pik3c2a Phosphatidylinositol 4-phosphate 3-kinase C2 domain-containing subunit alpha, Danio rerio [A0A2R8QSP1]

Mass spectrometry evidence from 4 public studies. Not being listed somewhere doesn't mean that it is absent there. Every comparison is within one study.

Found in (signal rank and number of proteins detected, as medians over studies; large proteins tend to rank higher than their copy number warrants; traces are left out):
sperm	rank 2300 of 4700 (1 study)
PAC2 cells	rank 3000 of 6400 (1 study)
atrium	rank 3000 of 5300 (1 study)
larval trunk	rank 3600 of 6800 (1 study)
ventricle	rank 3400 of 5000 (1 study)